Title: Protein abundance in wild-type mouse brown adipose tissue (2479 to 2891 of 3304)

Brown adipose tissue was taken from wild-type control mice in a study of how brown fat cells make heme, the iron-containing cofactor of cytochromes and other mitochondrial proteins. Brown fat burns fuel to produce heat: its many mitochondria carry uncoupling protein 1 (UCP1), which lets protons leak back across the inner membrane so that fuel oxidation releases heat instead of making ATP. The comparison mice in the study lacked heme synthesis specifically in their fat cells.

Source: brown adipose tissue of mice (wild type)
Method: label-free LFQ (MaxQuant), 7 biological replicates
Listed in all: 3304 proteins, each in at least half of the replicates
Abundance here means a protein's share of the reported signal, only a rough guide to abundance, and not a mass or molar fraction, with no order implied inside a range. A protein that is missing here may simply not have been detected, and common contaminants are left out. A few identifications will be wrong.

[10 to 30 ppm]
symbol	protein_id
Aamdc	Q8R0P4
Aars2	Q14CH7
Abcf2	Q99LE6
Abcf3	Q8K268
Abhd10	Q6PE15
Abraxas2	Q3TCJ1
Acbd5	Q5XG73
Acsl4	Q9QUJ7
Acy1	Q99JW2
Adam10	O35598
Adpgk	Q8VDL4
Afm	O89020
Agfg1	Q8K2K6
Agmo	Q8BS35
Ago2	Q8CJG0
Aldh16a1	Q571I9
Alg2	Q9DBE8
Alg5	Q9DB25
Alpl	P09242
Ambp	Q07456
Ampd3	O08739
Amy1	P00687
Ap1s1	P61967
Ap3s1	Q9DCR2
Aplp2	Q06335
Aprt	P08030
Arfgap2	Q99K28
Arfgef2	A2A5R2
Arfip1	G5E8V9
Arfrp1	Q8BXL7
Arg1	Q61176
Arglu1	Q3UL36
Arhgap26	Q6ZQ82
Arhgap5	P97393
Arhgef1	Q61210
Arhgef12	Q8R4H2
Arhgef7	D3Z0V2
Arih1	Q9Z1K5
Armc10	Q9D0L7
Armt1	A6H630
Arpin	Q9D0A3
Arrb1	Q8BWG8
Atg3	Q9CPX6
Atg7	Q9D906
Atp6v0a1	Q9Z1G4
Atxn2	O70305
B3glct	Q8BHT6
Babam1	Q3UI43
Bag1	Q60739
Bag5	Q8CI32
Baz1b	Q9Z277
Bcap29	Q61334
Bet1	O35623
Birc6	O88738
Bnip3	O55003
Bola2	Q8BGS2
Brox	Q8K2Q7
Bub3	Q9WVA3
Bzw2	Q91VK1
Camk2g	Q923T9
Capg	P24452
Card19	Q9D1I2
Cars1	Q9ER72
Casp6	O08738
Ccar1	Q8CH18
Ccar2	Q8VDP4
Cd2ap	Q9JLQ0
Cdipt	Q8VDP6
Cdv3	Q4VAA2
Celf1	P28659
Celf2	Q9Z0H4
Cfi	Q61129
Chd4	Q6PDQ2
Chmp6	P0C0A3
Ckap5	A2AGT5
Clint1	Q99KN9
Clns1a	Q61189
Cnst	Q8CBC4
Commd2	Q8BXC6
Commd3	Q63829
Copg2	Q9QXK3
Cox19	Q8K0C8
Cpn2	Q9DBB9
Cpsf6	Q6NVF9
Crkl	P47941
Crot	Q9DC50
Cryl1	Q99KP3
Csnk1a1	Q8BK63
Csnk2a2	O54833
Csrp3	P50462
Ctbp2	P56546
Ctps2	P70303
Cul2	Q9D4H8
Cxadr	P97792
Cyp20a1	Q8BKE6
Cyp2e1	Q05421
Dars2	Q8BIP0
Dcakd	Q8BHC4
Dctn6	Q9WUB4
Dcun1d1	Q9QZ73
Dcxr	Q91X52
Ddi2	A2ADY9
Ddx21	Q9JIK5
Ddx39a	Q8VDW0
Ddx46	Q569Z5
Dennd4c	A6H8H2
Diablo	Q9JIQ3
Diaph1	O08808
Diaph2	O70566
Dmtn	Q9WV69
Dnaja4	Q9JMC3
Dnajb2	Q9QYI5
Dnajb6	O54946
Dnajc3	Q91YW3
Dpm3	Q9D1Q4
Dpysl3	Q62188
Dr1	Q91WV0
Drg2	Q9QXB9
Dtd1	Q9DD18
Dtd2	Q8BHA3
Dusp23	Q6NT99
Eea1	Q8BL66
Eif2b1	Q99LC8
Eif2b3	Q3UKV0
Eif2b4	Q61749
Eif2b5	Q8CHW4
Emd	O08579
Entpd1	P55772
Epn1	Q80VP1
Eps15	P42567
Exoc2	Q9D4H1
Exoc8	Q6PGF7
Fam114a2	Q8VE88
Fam234a	Q8C0Z1
Fam98b	Q80VD1
Farp1	F8VPU2
Fastkd2	Q922E6
Fbxo21	Q8VDH1
Fkbp5	Q64378
Flot1	O08917
Fmo5	P97872
Fubp3	A2AJ72
Fxr2	Q9WVR4
Fyco1	Q8VDC1
Gaa	P70699
Galnt2	Q6PB93
Gatb	Q99JT1
Gatc	Q8CBY0
Gatd1	Q8BFQ8
Gba1	P17439
Gbp7	Q91Z40
Gid8	Q9D7M1
Git1	Q68FF6
Gls	D3Z7P3
Gltp	Q9JL62
Gmppa	Q922H4
Gmpr2	Q99L27
Gnpnat1	Q9JK38
Gns	Q8BFR4
Golph3	Q9CRA5
Golt1b	Q9CR60
Gosr2	O35166
Gpc4	P51655
Gstt3	Q99L20
Gtf2i	Q9ESZ8
Gucy1b1	O54865
H2-Q10	P01898
Hacl1	Q9QXE0
Hcfc1	Q61191
Hdac1	O09106
Hectd3	Q3U487
Hgs	Q99LI8
Hhatl	Q9D1G3
Hmgcs1	Q8JZK9
Hmox1	P14901
Hspb8	Q9JK92
Hypk	Q9CR41
Ifi35	Q9D8C4
Ilvbl	Q8BU33
Impdh2	P24547
Inpp5a	Q7TNC9
Ipo9	Q91YE6
Itih3	Q61704
Itm2b	O89051
Kif13b	E9Q4K7
Klc1	O88447
Ktn1	A0A087WQ25
L1cam	P11627
Lage3	Q9CR70
Lama5	Q61001
Lancl2	Q9JJK2
Lmf2	Q8C3X8
Lonp2	Q9DBN5
Lrrc57	Q9D1G5
Luc7l2	Q7TNC4
Lxn	P70202
Macf1	Q9QXZ0
Map2k4	P47809
Map3k20	Q9ESL4
Mapkapk2	P49138
Mars2	Q499X9
Mcrip2	Q9CQB2
Mien1	Q9CQ86
Mob1a/Mob1b	Q921Y0
Mocs2	Q9Z224
Mpp7	Q8BVD5
Mrc1	Q61830
Mri1	Q9CQT1
Mrps18c	Q8R2L5
Msrb3	Q8BU85
Mta2	Q9R190
Mto1	Q923Z3
Mtus1	Q5HZI1
Mtx3	D3YTP3
Mul1	Q8VCM5
Myl12b	Q3THE2
Myo1d	Q5SYD0
Myo5a	Q99104
Myot	Q9JIF9
Naa25	Q8BWZ3
Naaa	Q9D7V9
Naalad2	Q9CZR2
Nagk	Q9QZ08
Nans	Q99J77
Ncstn	P57716
Ndufaf6	A2AIL4
Nectin2	P32507
Nhlrc2	Q8BZW8
Nipsnap1	O55125
Nisch	Q80TM9
Nmt2	O70311
Nolc1	E9Q5C9
Nop58	Q6DFW4
Nras	P08556
Nrdc	Q8BHG1
Nudt6	Q8CH40
Nup133	Q8R0G9
Nup155	Q99P88
Nup62	Q63850
Nup93	Q8BJ71
Nup98	Q6PFD9
Ogfr	Q99PG2
Ogt	Q8CGY8
Osgep	Q8BWU5
Otud6b	Q8K2H2
Padi2	Q08642
Pafah2	Q8VDG7
Pals2	Q9JLB0
Paox	Q8C0L6
Papss2	O88428
Pbld1	Q9DCG6
Pcdh1	Q8CFX3
Pcmtd1	P59913
Pdcd10	Q8VE70
Pdcd4	Q61823
Pde12	Q3TIU4
Pdia5	Q921X9
Pdlim3	A0A1B0GSX6
Pdpr	Q7TSQ8
Pds5b	Q4VA53
Pdxdc1	Q99K01
Pex16	Q91XC9
Pex3	Q9QXY9
Pex5	O09012
Pfdn1	Q9CWM4
Pfdn5	Q9WU28
Pfkfb1	P70266
Phkb	Q7TSH2
Phykpl	Q8R1K4
Pi4ka	E9Q3L2
Pik3r1	P26450
Pkp4	Q68FH0
Plbd1	Q8VCI0
Plcb3	P51432
Plod3	Q9R0E1
Plpp3	Q99JY8
Pm20d1	Q8C165
Pnkp	Q9JLV6
Pnn	O35691
Ppfibp1	Q8C8U0
Ppic	P30412
Ppip5k1	A2ARP1
Ppm1g	Q61074
Ppp1r9b	Q6R891
Ppp2r5e	Q61151
Ppp6c	Q9CQR6
Prkaa2	Q8BRK8
Psip1	Q99JF8
Psmd9	Q9CR00
Psmg1	Q9JK23
Pxn	Q8VI36
Pycr2	Q922Q4
Pym1	Q8CHP5
Qrsl1	Q9CZN8
Rab12	P35283
Rab24	P35290
Rab34	Q64008
Rabggta	Q9JHK4
Ralgapb	Q8BQZ4
Rap2c	Q8BU31
Rbm25	B2RY56
Rbpms2	Q8VC52
Retreg3	Q9CQV4
Rfk	Q8CFV9
Rigi	Q6Q899
Rnaset2b/Rnaset2a	C0HKG6
Rock2	P70336
Rpl22l1	Q9D7S7
Rprd1b	Q9CSU0
Rrm1	P07742
RtcA	Q9D7H3
S100a16	Q9D708
Sap18	O55128
Sart3	Q9JLI8
Sbds	P70122
Scly	Q9JLI6
Scn7a	B1AYL1
Scyl1	Q9EQC5
Sec23b	Q9D662
Seh1l	Q8R2U0
Selenoo	Q9DBC0
Selenop	P70274
Serpina3m	Q03734
Serpina3n	Q91WP6
Serpind1	P49182
Setd3	Q91WC0
Sf1	Q64213
Sgce	O70258
Shpk	Q9D5J6
Slc12a2	P55012
Slc22a3	Q9WTW5
Slc25a23	Q6GQS1
Slc25a44	Q8BGF9
Slc7a8	Q9QXW9
Slfn5	Q8CBA2
Slmap	Q3URD3
Smarca5	Q91ZW3
Smc3	Q9CW03
Smu1	Q3UKJ7
Snap29	Q9ERB0
Snrnp40	Q6PE01
Snrpb2	Q9CQI7
Snta1	Q61234
Snx12	O70493
Sod1	P08228
Son	Q9QX47
Ssrp1	Q08943
Stau1	Q9Z108
Stk39	Q9Z1W9
Stx6	Q9JKK1
Sugct	Q7TNE1
Tacc1	Q6Y685
Tamm41	Q3TUH1
Tap1	P21958
Tap2	P36371
Tatdn1	Q6P8M1
Tbc1d13	Q8R3D1
Tdrkh	Q80VL1
Tecpr1	Q80VP0
Tefm	Q5SSK3
Tgfbi	P82198
Th	P24529
Thbs1	P35441
Thnsl2	Q80W22
Thop1	Q8C1A5
Thumpd1	Q99J36
Thy1	P01831
Tial1	P70318
Timm10b	Q9WV96
Tinagl1	Q99JR5
Tm9sf4	Q8BH24
Tnfaip8	Q921Z5
Tomm34	Q9CYG7
Tor1aip2	Q8BYU6
Tpd52	Q62393
Tprg1l	Q9DBS2
Tprkb	Q8QZZ7
Trappc2b	Q8R3W2
Trappc2l	Q9JME7
Trappc4	Q9ES56
Trappc6b	Q9D289
Tsnax	Q9QZE7
Ttc19	Q8CC21
Ttc7b	E9Q6P5
Uba5	Q8VE47
Ube3a	O08759
Ube4a	E9Q735
Ubtf	P25976
Ufl1	Q8CCJ3
Umps	P13439
Uros	P51163
Usp10	P52479
Usp15	Q8R5H1
Usp4	P35123
Usp7	Q6A4J8
Vamp8	O70404
Vasp	P70460
Vbp1	P61759
Vldlr	P98156
Vmp1	Q99KU0
Vps36	Q91XD6
Vps45	P97390
Vti1b	O88384
Wasf2	Q8BH43
Wdr77	Q99J09
Wipi2	Q80W47
Xpnpep3	B7ZMP1
Xpo7	Q9EPK7
Yif1b	Q9CX30
Zmpste24	Q80W54
Znrd2	P56873
Zw10	O54692
Zyx	Q62523